**DGDG 16:0_18:1**

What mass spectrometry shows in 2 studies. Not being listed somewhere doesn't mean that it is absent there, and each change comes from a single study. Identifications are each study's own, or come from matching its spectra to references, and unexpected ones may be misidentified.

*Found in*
- aerial parts (Arabidopsis thaliana) | 1 study
- shoot (Arabidopsis thaliana) | 1 study
- stool (Homo sapiens) | 1 study
- feces (Mus musculus) | 1 study
- aerial parts (Oryza sativa) | 1 study
- aerial parts (Solanum melongena) | 1 study